## IL-17 receptor signalling complex purified from IL-17A-stimulated versus unstimulated mouse ST2 stromal cells

Mouse ST2 stromal cells were treated for 15 minutes with Strep-Flag-tagged mouse IL-17A, and the ligand with its bound receptor complex was isolated by tandem Flag and Strep affinity purification and analysed by label-free mass spectrometry. In controls, unstimulated cells were lysed first and the tagged IL-17A was added to the lysate, so that it can only capture preformed interactions and not the complex assembled by signalling in live cells. IL-17A signals through a receptor made of IL-17RA and IL-17RC, which recruits the adaptor and E3 ligase Act1 (TRAF3IP2) to activate NF-κB and other pathways.

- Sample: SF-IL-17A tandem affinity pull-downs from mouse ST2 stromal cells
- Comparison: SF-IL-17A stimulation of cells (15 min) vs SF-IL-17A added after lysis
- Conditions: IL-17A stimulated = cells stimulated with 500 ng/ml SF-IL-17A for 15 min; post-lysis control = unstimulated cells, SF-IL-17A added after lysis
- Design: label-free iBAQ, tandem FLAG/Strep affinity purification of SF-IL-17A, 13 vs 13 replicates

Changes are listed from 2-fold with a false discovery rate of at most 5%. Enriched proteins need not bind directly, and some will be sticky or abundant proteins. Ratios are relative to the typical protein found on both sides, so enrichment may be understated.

Of 510 proteins tested, 14 were enriched.

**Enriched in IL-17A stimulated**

| gene | name | factor | same direction in | q |
| --- | --- | --- | --- | --- |
| Cul1 | Cullin-1 | 46x | 13/13 | 3e-06 |
| Il17rc | Interleukin-17 receptor C | 44x | 13/13 | 3e-06 |
| Fbxw11 | F-box/WD repeat-containing protein 11 | 22x | 13/13 | 3e-06 |
| Skp1 | S-phase kinase-associated protein 1 | 8.4x | 13/13 | 3e-06 |

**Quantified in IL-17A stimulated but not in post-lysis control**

| gene name | protein name | replicates detected |
| --- | --- | --- |
| Traf3ip2 | E3 ubiquitin ligase TRAF3IP2 | 13/13 |
| Tbk1 | Serine/threonine-protein kinase TBK1 | 13/13 |
| Tank | TRAF family member-associated NF-kappa-B activator | 13/13 |
| Tnip1 | TNFAIP3-interacting protein 1 | 13/13 |
| Ikbke | Inhibitor of nuclear factor kappa-B kinase subunit epsilon | 13/13 |
| Cmtm4 | CKLF-like MARVEL transmembrane domain-containing protein 4 | 12/13 |
| Azi2 | 5-azacytidine-induced protein 2 | 13/13 |
| Tnfaip3 | Tumor necrosis factor alpha-induced protein 3 | 13/13 |
| Ikbkg | NF-kappa-B essential modulator | 13/13 |
| Traf6 | TNF receptor-associated factor 6 | 13/13 |

The proteins enriched after stimulation read like a textbook IL-17 signalling complex: the receptor subunit IL-17RC, the adaptor Act1 (TRAF3IP2), TRAF6, NEMO (IKBKG), the kinases TBK1 and IKKε with their adaptors TANK and AZI2, and the negative regulators A20 (TNFAIP3) and ABIN-1 (TNIP1). A Cullin-1–SKP1–FBXW11 (β-TrCP2) ubiquitin ligase module is also recruited. The tetra-transmembrane protein CMTM4 is detected with the complex from stimulated cells but not in the post-lysis controls. Because CMTM4 associates constitutively with IL-17RC, this likely reflects the far greater amount of receptor captured after stimulation.